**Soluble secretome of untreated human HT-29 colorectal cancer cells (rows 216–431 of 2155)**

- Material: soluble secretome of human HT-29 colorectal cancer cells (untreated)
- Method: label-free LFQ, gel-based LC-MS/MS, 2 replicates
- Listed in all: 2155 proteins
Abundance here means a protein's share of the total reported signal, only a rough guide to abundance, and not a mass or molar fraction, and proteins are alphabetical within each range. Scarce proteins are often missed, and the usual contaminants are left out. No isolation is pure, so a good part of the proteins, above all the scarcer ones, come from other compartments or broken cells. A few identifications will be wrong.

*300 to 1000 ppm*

| gene | protein id | protein | known location |
| --- | --- | --- | --- |
| AARS1 | P49588 | Alanine--tRNA ligase, cytoplasmic | cytoplasm and nucleus |
| ACAT2 | Q9BWD1 | Acetyl-CoA acetyltransferase, cytosolic | cytoplasm and cytosol |
| ACLY | P53396 | ATP-citrate synthase | cytoplasm and cytosol |
| ACTA1/ACTC1/ACTG2/… | P68133 | Actin, alpha skeletal muscle | cytoplasm and cytoskeleton |
| ACTR2 | P61160 | Actin-related protein 2 | cytoplasm and cytoskeleton |
| ACTR3 | P61158 | Actin-related protein 3 | cytoplasm and cytoskeleton |
| ADAM10 | O14672 | Disintegrin and metalloproteinase domain-containing protein 10 | cell membrane and Golgi |
| AK2 | P54819 | Adenylate kinase 2, mitochondrial | mitochondrion |
| AKR1A1 | P14550 | Aldo-keto reductase family 1 member A1 | cytoplasm and cytosol |
| ALCAM | Q13740 | CD166 antigen | cell membrane and cell projection |
| ANG | P03950 | Angiogenin | secreted and nucleus |
| ANP32B | Q92688 | Acidic leucine-rich nuclear phosphoprotein 32 family member B | nucleus and cytoplasm |
| AOC1 | P19801 | Diamine oxidase [copper-containing] | secreted and extracellular space |
| AP2B1 | P63010 | AP-2 complex subunit beta | cell membrane and membrane |
| APEH | P13798 | Acylamino-acid-releasing enzyme | cytoplasm |
| APEX1 | P27695 | DNA repair nuclease/redox regulator APEX1 | nucleus and nucleolus |
| ARCN1 | P48444 | Coatomer subunit delta | cytoplasm and Golgi |
| ARF1/ARF3 | P84077 | ADP-ribosylation factor 1 | Golgi and synapse |
| ARPC1B | O15143 | Actin-related protein 2/3 complex subunit 1B | cytoplasm and cytoskeleton |
| ARPC2 | O15144 | Actin-related protein 2/3 complex subunit 2 | cytoplasm and cytoskeleton |
| ARPC3 | O15145 | Actin-related protein 2/3 complex subunit 3 | cytoplasm and cytoskeleton |
| ARPC4 | P59998 | Actin-related protein 2/3 complex subunit 4 | cytoplasm and cytoskeleton |
| ATIC | P31939 | Bifunctional purine biosynthesis protein ATIC | cytoplasm and cytosol |
| ATP6AP2 | O75787 | Renin receptor | endoplasmic reticulum and lysosome |
| AZGP1 | P25311 | Zinc-alpha-2-glycoprotein | secreted |
| BGN | P21810 | Biglycan | secreted and extracellular space |
| CA12 | O43570 | Carbonic anhydrase 12 | membrane and cell membrane |
| CACYBP | Q9HB71 | Calcyclin-binding protein | nucleus and cytoplasm |
| CALB2/CALB1 | P22676 | Calretinin | synapse and cell projection |
| CALR | P27797 | Calreticulin | endoplasmic reticulum and cytoplasm |
| CALU | O43852 | Calumenin | endoplasmic reticulum and Golgi |
| CAND1/CAND2 | Q86VP6 | Cullin-associated NEDD8-dissociated protein 1 | cytoplasm and nucleus |
| CANT1 | Q8WVQ1 | Soluble calcium-activated nucleotidase 1 | endoplasmic reticulum and Golgi |
| CAP1/CAP2 | Q01518 | Adenylyl cyclase-associated protein 1 | cell membrane |
| CAPG | P40121 | Macrophage-capping protein | nucleus and cytoplasm |
| CAPN1 | P07384 | Calpain-1 catalytic subunit | cytoplasm and cell membrane |
| CAPZA1 | P52907 | F-actin-capping protein subunit alpha-1 | cytoplasm and cytoskeleton |
| CAPZB | P47756 | F-actin-capping protein subunit beta | cytoplasm and cytoskeleton |
| CARS1 | P49589 | Cysteine--tRNA ligase, cytoplasmic | cytoplasm |
| CBR1 | P16152 | Carbonyl reductase [NADPH] 1 | cytoplasm |
| CCL15/CCL3/CCL23 | Q16663 | C-C motif chemokine 15 | secreted |
| CCT2 | P78371 | T-complex protein 1 subunit beta | cytoplasm |
| CCT4 | P50991 | T-complex protein 1 subunit delta | cytoplasm and melanosome |
| CCT5 | P48643 | T-complex protein 1 subunit epsilon | cytoplasm and cytoskeleton |
| CCT6A | P40227 | T-complex protein 1 subunit zeta | cytoplasm |
| CCT7 | Q99832 | T-complex protein 1 subunit eta | cytoplasm |
| CD81 | P60033 | CD81 antigen | cell membrane and basolateral cell membrane |
| CD9 | P21926 | CD9 antigen | cell membrane and membrane |
| CEMIP | Q8WUJ3 | Cell migration-inducing and hyaluronan-binding protein | nucleus and cytoplasm |
| CFB | P00751 | Complement factor B | secreted and cell surface |
| CFH/CFHR1 | P08603 | Complement factor H | secreted |
| CKB | P12277 | Creatine kinase B-type | cytoplasm and cytosol |
| CLEC3A | O75596 | C-type lectin domain family 3 member A | secreted |
| CLIC4/CLIC2 | Q9Y696 | Chloride intracellular channel protein 4 | cytoplasm and cytoskeleton |
| CMPK1 | P30085 | UMP-CMP kinase | nucleus and cytoplasm |
| COMT | P21964 | Catechol O-methyltransferase | cytoplasm and cell membrane |
| COTL1 | Q14019 | Coactosin-like protein | cytoplasm and cytoskeleton |
| CRYZ | Q08257 | Quinone oxidoreductase | cytoplasm |
| CTNNA1/CTNNA3 | P35221 | Catenin alpha-1 | cytoplasm and cytoskeleton |
| CTSB | P07858 | Cathepsin B | lysosome and melanosome |
| CYRIB/CYRIA | Q9NUQ9 | CYFIP-related Rac1 interactor B | membrane and mitochondrion |
| DAG1 | Q14118 | Dystroglycan 1 | secreted and extracellular space |
| DBI | P07108 | Acyl-CoA-binding protein | endoplasmic reticulum and Golgi |
| DDAH1 | O94760 | N(G),N(G)-dimethylarginine dimethylaminohydrolase 1 |  |
| DHX9 | Q08211 | ATP-dependent RNA helicase A | nucleus and nucleoplasm |
| DKK1/DKK2 | O94907 | Dickkopf-related protein 1 | secreted |
| DSG2 | Q14126 | Desmoglein-2 | cell membrane and cell junction |
| DSTN | P60981 | Destrin |  |
| DUT | P33316 | Deoxyuridine 5'-triphosphate nucleotidohydrolase, mitochondrial | nucleus and mitochondrion |
| EFHD2/EFHD1 | Q96C19 | EF-hand domain-containing protein D2 | membrane raft |
| EFNA1 | P20827 | Ephrin-A1 | cell membrane and secreted |
| EIF1AX | P47813 | Eukaryotic translation initiation factor 1A, X-chromosomal | cytoplasm |
| EIF2A | Q9BY44 | Eukaryotic translation initiation factor 2A |  |
| EIF6 | P56537 | Eukaryotic translation initiation factor 6 | cytoplasm and nucleus |
| EPCAM | P16422 | Epithelial cell adhesion molecule | lateral cell membrane and cell junction |
| EPRS1 | P07814 | Bifunctional glutamate/proline--tRNA ligase | cytoplasm and cytosol |
| F11R | Q9Y624 | Junctional adhesion molecule A | cell junction and tight junction |
| FABP5/FABP5P3 | Q01469 | Fatty acid-binding protein 5 | cytoplasm and nucleus |
| FBP1 | P09467 | Fructose-1,6-bisphosphatase 1 |  |
| FDPS | P14324 | Farnesyl pyrophosphate synthase | cytoplasm |
| GARS1 | P41250 | Glycine--tRNA ligase | cytoplasm and cell projection |
| GDA | Q9Y2T3 | Guanine deaminase |  |
| GFPT1 | Q06210 | Glutamine--fructose-6-phosphate aminotransferase [isomerizing] 1 |  |
| GGH | Q92820 | Gamma-glutamyl hydrolase | secreted and extracellular space |
| GLG1 | Q92896 | Golgi apparatus protein 1 | Golgi and cytoplasm |
| GLO1 | Q04760 | Lactoylglutathione lyase |  |
| GM2A | P17900 | Ganglioside GM2 activator | lysosome |
| GNS | P15586 | N-acetylglucosamine-6-sulfatase | lysosome |
| GOT1 | P17174 | Aspartate aminotransferase, cytoplasmic | cytoplasm |
| GOT2 | P00505 | Aspartate aminotransferase, mitochondrial | mitochondrion and cell membrane |
| GSR | P00390 | Glutathione reductase, mitochondrial | mitochondrion and cytoplasm |
| GSS | P48637 | Glutathione synthetase |  |
| H3C15/H3-3A/H3-4/… | Q71DI3 | Histone H3.2 | nucleus and chromosome |
| HARS1 | P12081 | Histidine--tRNA ligase, cytoplasmic | cytoplasm |
| HDGF | P51858 | Hepatoma-derived growth factor | nucleus and cytoplasm |
| HNRNPA3 | P51991 | Heterogeneous nuclear ribonucleoprotein A3 | nucleus |
| HNRNPAB | Q99729 | Heterogeneous nuclear ribonucleoprotein A/B | nucleus and cytoplasm |
| HNRNPH1 | P31943 | Heterogeneous nuclear ribonucleoprotein H | nucleus and nucleoplasm |
| HNRNPL | P14866 | Heterogeneous nuclear ribonucleoprotein L | nucleus and nucleoplasm |
| HSPB1 | P04792 | Heat shock protein beta-1 | cytoplasm and nucleus |
| HSPE1 | P61604 | 10 kDa heat shock protein, mitochondrial | mitochondrion |
| IGF2 | P01344 | Insulin-like growth factor 2 | secreted |
| IGFBP2 | P18065 | Insulin-like growth factor-binding protein 2 | secreted |
| ILF2 | Q12905 | Interleukin enhancer-binding factor 2 | nucleus and nucleolus |
| ILF3 | Q12906 | Interleukin enhancer-binding factor 3 | nucleus and nucleolus |
| IPO5 | O00410 | Importin-5 | cytoplasm and nucleus |
| ISG15 | P05161 | Ubiquitin-like protein ISG15 | cytoplasm and secreted |
| KARS1 | Q15046 | Lysine--tRNA ligase | cytoplasm and cytosol |
| KPNB1 | Q14974 | Importin subunit beta-1 | cytoplasm and nucleus |
| LASP1 | Q14847 | LIM and SH3 domain protein 1 | cytoplasm and cell cortex |
| LFNG | Q8NES3 | Beta-1,3-N-acetylglucosaminyltransferase lunatic fringe | Golgi |
| LMAN2 | Q12907 | Vesicular integral-membrane protein VIP36 | endoplasmic reticulum and Golgi |
| LMNB1 | P20700 | Lamin-B1 | nucleus |
| LRG1 | P02750 | Leucine-rich alpha-2-glycoprotein | secreted |
| LSR | Q86X29 | Lipolysis-stimulated lipoprotein receptor | cell membrane and cell junction |
| MAPRE1 | Q15691 | Microtubule-associated protein RP/EB family member 1 | cytoplasm and cytoskeleton |
| MAT2A | P31153 | S-adenosylmethionine synthase isoform type-2 |  |
| MDK | P21741 | Midkine | secreted |
| MOB4 | Q9Y3A3 | MOB-like protein phocein | cytoplasm and perinuclear region |
| MTAP | Q13126 | S-methyl-5'-thioadenosine phosphorylase | cytoplasm and nucleus |
| MVP | Q14764 | Major vault protein | cytoplasm and nucleus |
| NAMPT | P43490 | Nicotinamide phosphoribosyltransferase | nucleus and cytoplasm |
| NEU1 | Q99519 | Sialidase-1 | lysosome and cell membrane |
| NIBAN2 | Q96TA1 | Protein Niban 2 | cytoplasm and cytosol |
| NPEPPS/NPEPPSL1 | P55786 | Puromycin-sensitive aminopeptidase | cytoplasm and cytosol |
| NPM1 | P06748 | Nucleophosmin | nucleus and nucleolus |
| NUCB1 | Q02818 | Nucleobindin-1 | Golgi and cytoplasm |
| NUDC | Q9Y266 | Nuclear migration protein nudC | cytoplasm and cytoskeleton |
| NUDT21 | O43809 | Cleavage and polyadenylation specificity factor subunit 5 | nucleus and cytoplasm |
| NUDT5 | Q9UKK9 | ADP-sugar pyrophosphatase | nucleus |
| NUMA1 | Q14980 | Nuclear mitotic apparatus protein 1 | nucleus and nucleoplasm |
| OTUB1 | Q96FW1 | Ubiquitin thioesterase OTUB1 | cytoplasm |
| PAFAH1B3 | Q15102 | Platelet-activating factor acetylhydrolase IB subunit alpha1 | cytoplasm |
| PAICS | P22234 | Bifunctional phosphoribosylaminoimidazole carboxylase/phosphoribosylaminoimidazole succinocarboxamide synthetase |  |
| PAM | P19021 | Peptidyl-glycine alpha-amidating monooxygenase | cytoplasmic vesicle and secretory vesicle membrane |
| PDIA6 | Q15084 | Protein disulfide-isomerase A6 | endoplasmic reticulum and cell membrane |
| PGLS | O95336 | 6-phosphogluconolactonase | cytoplasm |
| PLOD1 | Q02809 | Procollagen-lysine,2-oxoglutarate 5-dioxygenase 1 | rough endoplasmic reticulum membrane |
| PLS3 | P13797 | Plastin-3 | cytoplasm |
| PPT1 | P50897 | Palmitoyl-protein thioesterase 1 | lysosome and secreted |
| PRDX3 | P30048 | Thioredoxin-dependent peroxide reductase, mitochondrial | mitochondrion and cytoplasm |
| PRDX5 | P30044 | Peroxiredoxin-5, mitochondrial | mitochondrion and cytoplasm |
| PRKDC | P78527 | DNA-dependent protein kinase catalytic subunit | nucleus and nucleolus |
| PRPF19 | Q9UMS4 | Pre-mRNA-processing factor 19 | nucleus and nucleoplasm |
| PRSS22 | Q9GZN4 | Brain-specific serine protease 4 | secreted |
| PSMA3 | P25788 | Proteasome subunit alpha type-3 | cytoplasm and nucleus |
| PSMA4 | P25789 | Proteasome subunit alpha type-4 | cytoplasm and nucleus |
| PSMB2 | P49721 | Proteasome subunit beta type-2 | cytoplasm and nucleus |
| PSMB3 | P49720 | Proteasome subunit beta type-3 | cytoplasm and nucleus |
| PSMB4 | P28070 | Proteasome subunit beta type-4 | cytoplasm and nucleus |
| PSMB6 | P28072 | Proteasome subunit beta type-6 | cytoplasm and nucleus |
| PSME1 | Q06323 | Proteasome activator complex subunit 1 |  |
| PSME2 | Q9UL46 | Proteasome activator complex subunit 2 |  |
| PSPH | P78330 | Phosphoserine phosphatase | cytoplasm and cytosol |
| PTPRF | P10586 | Receptor-type tyrosine-protein phosphatase F | membrane |
| PVR | P15151 | Poliovirus receptor | cell membrane and secreted |
| RAB1B/RAB1C | Q9H0U4 | Ras-related protein Rab-1B | cytoplasm and membrane |
| RAB7A | P51149 | Ras-related protein Rab-7a | cytoplasmic vesicle and phagosome membrane |
| RAC1 | P63000 | Ras-related C3 botulinum toxin substrate 1 | cell membrane and melanosome |
| RACK1 | P63244 | Small ribosomal subunit protein RACK1 | cell membrane and cytoplasm |
| RANBP1 | P43487 | Ran-specific GTPase-activating protein |  |
| RARRES1 | P49788 | Retinoic acid receptor responder protein 1 | membrane and secreted |
| RCC2 | Q9P258 | Protein RCC2 | nucleus and nucleolus |
| RNASE4 | P34096 | Ribonuclease 4 | secreted |
| RNH1 | P13489 | Ribonuclease inhibitor | cytoplasm and nucleus |
| RNPEP | Q9H4A4 | Aminopeptidase B | secreted |
| RPLP0/RPLP0P6 | P05388 | Large ribosomal subunit protein uL10 | nucleus and cytoplasm |
| RPS16 | P62249 | Small ribosomal subunit protein uS9 | cytoplasm and nucleus |
| RPS3 | P23396 | Small ribosomal subunit protein uS3 | cytoplasm and nucleus |
| RUVBL1 | Q9Y265 | RuvB-like 1 | nucleus and nucleoplasm |
| RUVBL2 | Q9Y230 | RuvB-like 2 | nucleus and nucleoplasm |
| S100A4 | P26447 | Protein S100-A4 | secreted and nucleus |
| S100P | P25815 | Protein S100-P | nucleus and cytoplasm |
| SDF4 | Q9BRK5 | 45 kDa calcium-binding protein | Golgi and cytoplasm |
| SEMA3B | Q13214 | Semaphorin-3B | secreted and endoplasmic reticulum |
| SEMA3C | Q99985 | Semaphorin-3C | secreted |
| SEPTIN2 | Q15019 | Septin-2 | cytoplasm and cytoskeleton |
| SERPINA5 | P05154 | Plasma serine protease inhibitor | secreted and extracellular space |
| SET | Q01105 | Protein SET | cytoplasm and cytosol |
| SF3B3 | Q15393 | Splicing factor 3B subunit 3 | nucleus |
| SFPQ | P23246 | Splicing factor, proline- and glutamine-rich | nucleus and cytoplasm |
| SLC39A10 | Q9ULF5 | Zinc transporter ZIP10 | cell membrane and apical cell membrane |
| SNCG | O76070 | Gamma-synuclein | cytoplasm and perinuclear region |
| SND1 | Q7KZF4 | Staphylococcal nuclease domain-containing protein 1 | cytoplasm and nucleus |
| SNRPA | P09012 | U1 small nuclear ribonucleoprotein A | nucleus |
| SNRPB/SNRPN | P14678 | Small nuclear ribonucleoprotein-associated proteins B and B' | cytoplasm and cytosol |
| SNRPD2 | P62316 | Small nuclear ribonucleoprotein Sm D2 | cytoplasm and cytosol |
| SNRPD3 | P62318 | Small nuclear ribonucleoprotein Sm D3 | cytoplasm and cytosol |
| SOD1 | P00441 | Superoxide dismutase [Cu-Zn] | cytoplasm and nucleus |
| SORD | Q00796 | Sorbitol dehydrogenase | mitochondrion and cell projection |
| SPINK1 | P00995 | Serine protease inhibitor Kazal-type 1 | secreted |
| SSB | P05455 | Lupus La protein | nucleus |
| ST14 | Q9Y5Y6 | Suppressor of tumorigenicity 14 protein | membrane |
| STIP1 | P31948 | Stress-induced-phosphoprotein 1 | cytoplasm and nucleus |
| SYNCRIP | O60506 | Heterogeneous nuclear ribonucleoprotein Q | cytoplasm and microsome |
| TARS1/TARS2 | P26639 | Threonine--tRNA ligase 1, cytoplasmic | cytoplasm |
| TBCA | O75347 | Tubulin-specific chaperone A | cytoplasm and cytoskeleton |
| TFG | Q92734 | Protein TFG | endoplasmic reticulum |
| THBS1 | P07996 | Thrombospondin-1 | secreted and cell surface |
| TPP2 | P29144 | Tripeptidyl-peptidase 2 | cytoplasm and nucleus |
| TPT1/TPT1P8 | P13693 | Translationally-controlled tumor protein | cytoplasm |
| TSN | Q15631 | Translin | cytoplasm and nucleus |
| TUBB/TUBB8B | P07437 | Tubulin beta chain | cytoplasm and cytoskeleton |
| TXN | P10599 | Thioredoxin | nucleus and cytoplasm |
| TXNRD1 | Q16881 | Thioredoxin reductase 1, cytoplasmic | cytoplasm and nucleus |
| UBE2I | P63279 | SUMO-conjugating enzyme UBC9 | nucleus and cytoplasm |
| UBE2N | P61088 | Ubiquitin-conjugating enzyme E2 N | nucleus and cytoplasm |
| UBE2V1 | Q13404 | Ubiquitin-conjugating enzyme E2 variant 1 | nucleus |
| UCHL3 | P15374 | Ubiquitin carboxyl-terminal hydrolase isozyme L3 | cytoplasm |
| VAPA | Q9P0L0 | Vesicle-associated membrane protein-associated protein A | endoplasmic reticulum and cell membrane |
| VASP | P50552 | Vasodilator-stimulated phosphoprotein | cytoplasm and cytoskeleton |
| VCL | P18206 | Vinculin | cell membrane and cell junction |
| VIL1/AVIL | P09327 | Villin-1 | cytoplasm and cytoskeleton |
| VWA2 | Q5GFL6 | von Willebrand factor A domain-containing protein 2 | secreted |
| WARS1 | P23381 | Tryptophan--tRNA ligase, cytoplasmic | cytoplasm |
| XRCC5 | P13010 | X-ray repair cross-complementing protein 5 | nucleus and nucleolus |